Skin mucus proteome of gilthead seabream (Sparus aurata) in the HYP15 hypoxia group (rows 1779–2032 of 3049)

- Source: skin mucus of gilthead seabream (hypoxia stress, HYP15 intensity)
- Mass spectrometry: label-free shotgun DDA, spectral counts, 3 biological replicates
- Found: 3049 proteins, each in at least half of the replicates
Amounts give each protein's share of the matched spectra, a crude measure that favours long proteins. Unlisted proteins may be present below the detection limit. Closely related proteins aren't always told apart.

Rank	Gene	Description	Amount (ppm)	Seen in
1779	pitpnb	Phosphatidylinositol transfer protein beta isoform	85	3/3
1780	A0A671U2A2	Uncharacterized protein	85	3/3
1781	LOC115585176	hexokinase	85	3/3
1782	AP1S1	AP complex subunit sigma	85	3/3
1783	DYNLRB1	Dynein light chain roadblock	85	3/3
1784	ACAA1	Acetyl-CoA acyltransferase 1	85	3/3
1785	EXOC1	Exocyst complex component 1	85	3/3
1786	ARAF	non-specific serine/threonine protein kinase	85	3/3
1787	UPF1	ATP-dependent helicase RENT1	85	3/3
1788	SKIC8	Superkiller complex protein 8	85	3/3
1789	PSMB5	Proteasome subunit beta	85	3/3
1790	ARHGEF6	Rac/Cdc42 guanine nucleotide exchange factor 6	85	3/3
1791	OCLN	Occludin a	85	3/3
1792	PKN2	protein kinase C	85	3/3
1793	A0A671VM06	RRM domain-containing protein	85	3/3
1794	A0A671UG54	Serine protease	85	3/3
1795	TRMT2A	tRNA (uracil(54)-C(5))-methyltransferase	85	3/3
1796	Q9I977	Beta-globin	85	3/3
1797	GGPS1	Geranylgeranyl pyrophosphate synthase	85	3/3
1798	BCCIP	Protein BCCIP homolog	85	3/3
1799	si:dkey-40c11.2	Drebrin	85	3/3
1800	NUP98	Nuclear pore complex protein Nup98-Nup96	85	3/3
1801	WASL	WASP like actin nucleation promoting factor a	85	3/3
1802	RREB1	Ras-responsive element-binding protein 1	85	3/3
1803	UMPS	Uridine 5'-monophosphate synthase	85	3/3
1804	LOC115584388	E3 ubiquitin-protein ligase	85	3/3
1805	A0A671TVX8	Small ribosomal subunit protein uS15 N-terminal domain-containing protein	85	3/3
1806	PIN4	Peptidyl-prolyl cis-trans isomerase	85	3/3
1807	GTF2F1	Transcription initiation factor IIF subunit alpha	85	3/3
1808	LOC115585485	Interleukin enhancer binding factor 3a	85	3/3
1809	RIMBP2	RIMS-binding protein 2	85	3/3
1810	BABAM2	BRISC and BRCA1-A complex member 2	85	3/3
1811	ITPK1	Inositol-tetrakisphosphate 1-kinase	85	3/3
1812	IAH1	Isoamyl acetate-hydrolyzing esterase 1 homolog	85	3/3
1813	SMAP1	Small ArfGAP 1	85	3/3
1814	CPVL	Probable serine carboxypeptidase CPVL	85	3/3
1815	ptprc	Receptor-type tyrosine-protein phosphatase C	85	3/3
1816	VILL	Villin like	85	3/3
1817	MTAP	S-methyl-5'-thioadenosine phosphorylase	85	3/3
1818	rasal3	RAS protein activator like 3	85	3/3
1819	pargl	poly(ADP-ribose) glycohydrolase	85	3/3
1820	RNF31	Ring finger protein 31	85	3/3
1821	TSFM	Elongation factor Ts, mitochondrial	85	3/3
1822	CLTB	Clathrin light chain	85	3/3
1823	LOC115574269	Galectin	85	3/3
1824	LOC115581698	Ribosome binding protein 1b	85	3/3
1825	NAA25	N-alpha-acetyltransferase 25, NatB auxiliary subunit	85	3/3
1826	LOC115567801	Tripartite motif-containing protein 16-like	85	3/3
1827	REL	REL proto-onco, NF-kB subunit	85	3/3
1828	FUBP3	Far upstream element (FUSE) binding protein 3	85	3/3
1829	GCDH	Glutaryl-CoA dehydrogenase, mitochondrial	85	3/3
1830	dnajc3b	DnaJ homolog subfamily C member 3	85	3/3
1831	A0A671WIY5	Septin-type G domain-containing protein	85	3/3
1832	HSP90AA1	Heat shock protein 90, alpha (cytosolic), class A member 1, tandem duplicate 2	85	3/3
1833	hdac6	Protein deacetylase HDAC6	79	3/3
1834	tm9sf5	Transmembrane 9 superfamily member	79	3/3
1835	LMNB1	Lamin B1	79	3/3
1836	LOC115589783	UBC core domain-containing protein	78	2/3
1837	MAP4K3	Mitogen-activated protein kinase kinase kinase kinase	78	3/3
1838	LOC115595916	Nuclear factor 7, brain-like	78	3/3
1839	PRRC1	Proline-rich coiled-coil 1	78	3/3
1840	DNAJC13	DnaJ heat shock protein family (Hsp40) member C13	78	3/3
1841	A0A671VP38	Sushi domain-containing protein	78	3/3
1842	LUC7L	LUC7-like (S. cerevisiae)	78	3/3
1843	ZNF598	RING-type E3 ubiquitin transferase	78	3/3
1844	A0A671TWC6	C1q domain-containing protein	78	3/3
1845	GCAT	2-amino-3-ketobutyrate coenzyme A ligase, mitochondrial	78	3/3
1846	RAD21	RAD21 cohesin complex component b	78	3/3
1847	dis3l2	DIS3-like exonuclease 2	78	3/3
1848	COMTD1	Catechol-O-methyltransferase domain containing 1	78	3/3
1849	cd2bp2	CD2 antigen cytoplasmic tail-binding protein 2	78	3/3
1850	FAM120C	Family with sequence similarity 120 member C	78	3/3
1851	PRKCI	Protein kinase C iota type	78	3/3
1852	MIF	Macrophage migration inhibitory factor	78	3/3
1853	CIAO1	Probable cytosolic iron-sulfur protein assembly protein CIAO1	78	3/3
1854	HEATR5B	HEAT repeat-containing protein 5B	78	3/3
1855	CUL2	Cullin-2	78	3/3
1856	HBS1L	HBS1-like protein	78	3/3
1857	nmi	N-myc-interactor-like	78	3/3
1858	CPT2	Carnitine O-palmitoyltransferase 2, mitochondrial	78	3/3
1859	LOC115571047	Serine/threonine-protein phosphatase	78	3/3
1860	RAD23B	UV excision repair protein RAD23	78	3/3
1861	HSPA14	Heat shock protein 14	78	3/3
1862	PODN	Podocan	78	3/3
1863	IRF2BP2	Interferon regulatory factor 2 binding protein 2	78	3/3
1864	GATAD2A	GATA zinc finger domain containing 2Ab	78	3/3
1865	OAT	Ornithine aminotransferase, mitochondrial	78	3/3
1866	VAPB	VAMP (vesicle-associated membrane protein)-associated protein B and C	78	3/3
1867	pbx2	Pre-B-cell leukemia homeobox 2	78	3/3
1868	pitpnc1b	Phosphatidylinositol transfer protein cytoplasmic 1b	78	3/3
1869	ARF6	ADP-ribosylation factor 6a	78	3/3
1870	A0A671WHW8	DH domain-containing protein	78	3/3
1871	PCYT1A	choline-phosphate cytidylyltransferase	78	3/3
1872	RCOR1	REST corepressor 1	78	3/3
1873	FGG	Fibrinogen gamma chain	78	3/3
1874	NASP	Nuclear autoantigenic sperm protein	78	3/3
1875	POLR2C	DNA-directed RNA polymerase II subunit RPB3	78	3/3
1876	CTSL	Cathepsin L	78	3/3
1877	CADM4	Cell adhesion molecule 4	78	3/3
1878	mrpl9	Large ribosomal subunit protein bL9m	78	3/3
1879	GRK3	G protein-coupled receptor kinase	78	3/3
1880	LOC115591076	Dehydrogenase/reductase (SDR family) member 12	78	3/3
1881	CHCHD2	Coiled-coil-helix-coiled-coil-helix domain containing 2	78	3/3
1882	LOC115571291	DnaJ homolog subfamily C member 7	78	3/3
1883	RPS26	40S ribosomal protein S26	78	3/3
1884	TBC1D22A	TBC1 domain family, member 22a	78	3/3
1885	VAC14	Protein VAC14 homolog	78	3/3
1886	RTRAF	RNA transcription, translation and transport factor protein	78	3/3
1887	gzf1	GDNF inducible zinc finger protein 1	78	3/3
1888	si:ch211-244b2.4	Si:ch211-244b2.4	78	3/3
1889	LOC115574000	Hydroperoxide isomerase ALOXE3-like	78	3/3
1890	GALM	Aldose 1-epimerase	78	3/3
1891	TOLLIP	Toll interacting protein	78	3/3
1892	QDPR	Dihydropteridine reductase	78	3/3
1893	HGS	Hepatocyte growth factor-regulated tyrosine kinase substrate	78	3/3
1894	rbck1	RanBP-type and C3HC4-type zinc finger-containing protein 1	78	3/3
1895	RAB5A	small monomeric GTPase	78	3/3
1896	PRKDC	DNA-dependent protein kinase catalytic subunit	78	3/3
1897	FAM151A	Protein FAM151A	78	3/3
1898	CAB39L	Calcium binding protein 39-like	78	3/3
1899	CC2D1B	Coiled-coil and C2 domain-containing protein 1B	78	3/3
1900	NSUN2	tRNA (cytosine(34)-C(5))-methyltransferase	78	3/3
1901	COPZ2	Coatomer subunit zeta	78	3/3
1902	LOC115577016	B30.2/SPRY domain-containing protein	78	3/3
1903	FNBP1	Formin binding protein 1	78	3/3
1904	CRKL	V-crk avian sarcoma virus CT10 oncogene homolog-like	78	3/3
1905	RBM22	Pre-mRNA-splicing factor RBM22	78	3/3
1906	GAN	Gigaxonin	78	3/3
1907	ADPRS	ADP-ribosylhydrolase ARH3	78	3/3
1908	A0A671XM15	Tubulin/FtsZ GTPase domain-containing protein	78	3/3
1909	zgc:113054	D-arabinitol 2-dehydrogenase [ribulose-forming]	78	3/3
1910	arhgef15b	Rho guanine nucleotide exchange factor 15b	78	3/3
1911	A0A671UBE0	AIG1-type G domain-containing protein	78	3/3
1912	A0A671VE10	Pyrin domain-containing protein	78	3/3
1913	cgnb	Cingulin b	78	3/3
1914	C1QBP	Complement component 1 Q subcomponent-binding protein, mitochondrial	78	3/3
1915	BROX	BRO1 domain-containing protein BROX	78	2/3
1916	LOC115589220	Protein FAM111A-like	78	2/3
1917	SMC2	Structural maintenance of chromosomes protein	77	2/3
1918	TBCD	Tubulin-specific chaperone D	72	2/3
1919	ITIH2	Inter-alpha-trypsin inhibitor heavy chain 2	72	3/3
1920	EIF2B2	Translation initiation factor eIF2B subunit beta	72	3/3
1921	XPO7	Exportin 7	71	3/3
1922	ROMO1	Reactive oxygen species modulator 1	71	3/3
1923	RAB8A	small monomeric GTPase	71	3/3
1924	AIFM1	Apoptosis-inducing factor 1, mitochondrial	71	3/3
1925	PCMT1	Protein-L-isoaspartate(D-aspartate) O-methyltransferase	71	3/3
1926	SSR4	Translocon-associated protein subunit delta	71	3/3
1927	COQ6	Ubiquinone biosynthesis monooxygenase COQ6, mitochondrial	71	3/3
1928	RPN2	Dolichyl-diphosphooligosaccharide--protein glycosyltransferase subunit 2	71	3/3
1929	ptpn12	protein-tyrosine-phosphatase	71	3/3
1930	LOC115575102	RNA helicase	71	3/3
1931	MOB4	MOB-like protein phocein	71	3/3
1932	A0A671UNG9	Tripartite motif-containing protein 16-like	71	3/3
1933	SRSF11	Serine and arginine rich splicing factor 11	71	3/3
1934	IRF5	Interferon regulatory factor 5	71	3/3
1935	GBE1	1,4-alpha-glucan branching enzyme	71	3/3
1936	A0A671WK53	Enhancer of rudimentary homolog	71	3/3
1937	LOC115586439	Myosin VAb	71	3/3
1938	AP3D1	AP-3 complex subunit delta-1	71	3/3
1939	A0A671UXE1	Ubiquitin-like domain-containing protein	71	3/3
1940	PRCC	Proline rich mitotic checkpoint control factor	71	3/3
1941	SUGP1	SURP and G-patch domain containing 1	71	3/3
1942	METTL3	mRNA m(6)A methyltransferase	71	3/3
1943	SGTA	Small glutamine-rich tetratricopeptide repeat-containing protein alpha	71	3/3
1944	MTA1	Metastasis associated 1	71	3/3
1945	IRF2BP1	Interferon regulatory factor 2 binding protein 1	71	3/3
1946	LOC115582848	Complement C3-like	71	3/3
1947	DRG2	Developmentally-regulated GTP-binding protein 2	71	3/3
1948	GGACT	Gamma-glutamylaminecyclotransferase	71	3/3
1949	CRYZ	Crystallin, zeta (quinone reductase)	71	3/3
1950	HSD17B14	17-beta-hydroxysteroid dehydrogenase 14	71	3/3
1951	cd74a	CD74 molecule, major histocompatibility complex, class II invariant chain a	71	3/3
1952	si:dkey-92i15.4	Uncharacterized LOC115567962	71	3/3
1953	USP39	Ubiquitin carboxyl-terminal hydrolase 39	71	3/3
1954	fip1l1b	Pre-mRNA 3'-end-processing factor FIP1	71	3/3
1955	LOC115576181	C1q domain-containing protein	71	3/3
1956	LSM12	LSM12 homolog b	71	3/3
1957	ptgdsb.1	Prostaglandin D2 synthase b, tandem duplicate 1	71	3/3
1958	RANBP9	RAN binding protein 9	71	3/3
1959	AVL9	AVL9 homolog (S. cerevisiase)	71	3/3
1960	DECR1	2,4-dienoyl-CoA reductase [(3E)-enoyl-CoA-producing], mitochondrial	71	3/3
1961	LSM2	U6 snRNA-associated Sm-like protein LSm2	71	3/3
1962	LOC115583035	Ras homolog gene family, member Ab	71	3/3
1963	LOC115584057	ATP synthase subunit d, mitochondrial	71	3/3
1964	glsb	glutaminase	71	3/3
1965	irf3	Interferon regulatory factor 3	71	3/3
1966	OSBPL2	Oxysterol-binding protein	71	3/3
1967	NAXD	ATP-dependent (S)-NAD(P)H-hydrate dehydratase	71	3/3
1968	LOC115591872	Interferon-induced protein with tetratricopeptide repeats 1-like	71	3/3
1969	EXOSC8	Ribosomal RNA-processing protein 43	71	3/3
1970	sypl2a	Synaptophysin-like 2a	71	3/3
1971	LMAN1	Lectin, mannose-binding, 1	71	3/3
1972	msraa	Mitochondrial peptide methionine sulfoxide reductase	71	3/3
1973	RABGGTA	Geranylgeranyl transferase type-2 subunit alpha	71	3/3
1974	PAWR	PRKC, apoptosis, WT1, regulator	71	3/3
1975	NUP88	Nucleoporin 88	71	3/3
1976	VPS51	Vacuolar protein sorting-associated protein 51 homolog	71	3/3
1977	REEP5	Receptor expression-enhancing protein	71	3/3
1978	A0A671Y7R1	Proline and serine rich 2	71	3/3
1979	CCNK	Cyclin-K	71	3/3
1980	INPP1	Inositol polyphosphate-1-phosphatase	71	3/3
1981	xrcc1	DNA repair protein XRCC1	71	2/3
1982	SNRPB2	Small nuclear ribonucleoprotein polypeptide B2	71	3/3
1983	NGLY1	Peptide-N(4)-(N-acetyl-beta-glucosaminyl)asparagine amidase	71	3/3
1984	XRN1	5'-3' exoribonuclease 1	71	3/3
1985	SSBP1	Single-stranded DNA-binding protein	71	3/3
1986	LOC115586166	E3 ubiquitin-protein ligase TRIM39-like	71	3/3
1987	ACBD6	Acyl-CoA-binding domain-containing protein 6	71	3/3
1988	THOC6	THO complex 6	71	3/3
1989	ARIH1	RBR-type E3 ubiquitin transferase	71	3/3
1990	NAPA	N-ethylmaleimide-sensitive factor attachment protein, alpha b	71	3/3
1991	CNOT3	CCR4-NOT transcription complex subunit 3	71	3/3
1992	FXR2	FMR1 autosomal homolog 2	71	3/3
1993	TXN2	Thioredoxin, mitochondrial	71	3/3
1994	ETFDH	Electron transfer flavoprotein-ubiquinone oxidoreductase	71	3/3
1995	A0A671W261	NACHT domain-containing protein	71	2/3
1996	FKBP1B	peptidylprolyl isomerase	71	3/3
1997	A0A671YX72	AIG1-type G domain-containing protein	71	3/3
1998	DSC2	Desmocollin 2 like	71	3/3
1999	ACADS	Short-chain specific acyl-CoA dehydrogenase, mitochondrial	71	3/3
2000	A0A671VCQ7	Histone H1	71	3/3
2001	TRAPPC8	Trafficking protein particle complex subunit 8	71	3/3
2002	RAD50	RAD50 double strand break repair protein	71	3/3
2003	PDHX	Dihydrolipoamide acetyltransferase component of pyruvate dehydrogenase complex	71	3/3
2004	CSNK2B	Casein kinase II subunit beta	71	2/3
2005	PFDN4	Prefoldin subunit 4	71	2/3
2006	GMPPA	GDP-mannose pyrophosphorylase Aa	71	3/3
2007	COG2	Conserved oligomeric Golgi complex subunit 2	70	2/3
2008	rpz2	Rapunzel 2	70	3/3
2009	STXBP3	Syntaxin binding protein 3	70	3/3
2010	PPA2	inorganic diphosphatase	65	2/3
2011	THOC5	THO complex 5	64	3/3
2012	MYH11	Myosin, heavy chain 11a, smooth muscle	64	3/3
2013	PLG	Plasminogen	64	3/3
2014	ABR	ABR activator of RhoGEF and GTPase	64	3/3
2015	HIP1	Huntingtin-interacting protein 1	64	3/3
2016	PLEKHF2	Pleckstrin homology domain-containing family F member 2	64	3/3
2017	CLYBL	Citramalyl-CoA lyase, mitochondrial	64	3/3
2018	GLYR1	Cytokine-like nuclear factor N-PAC	64	3/3
2019	LSM6	U6 snRNA-associated Sm-like protein LSm6	64	3/3
2020	FNBP1L	Formin binding protein 1-like	64	3/3
2021	NUP62	Nuclear pore glycoprotein p62	64	3/3
2022	LBR	Delta(14)-sterol reductase LBR	64	3/3
2023	EIF2C4	Protein argonaute-4	64	3/3
2024	LOC115578371	Apolipoprotein A-IV	64	3/3
2025	ZNF346	Zinc finger protein 346	64	3/3
2026	SKIC2	SKI2 subunit of superkiller complex	64	3/3
2027	PPP6C	Serine/threonine-protein phosphatase	64	3/3
2028	GLOD5	Glyoxalase domain-containing protein 5	64	3/3
2029	UBE3C	Ubiquitin-protein ligase E3C	64	3/3
2030	LOC115596585	VIT domain-containing protein	64	3/3
2031	SPAG7	Sperm-associated antigen 7 homolog	64	3/3
2032	CLNS1A	Methylosome subunit pICln	64	3/3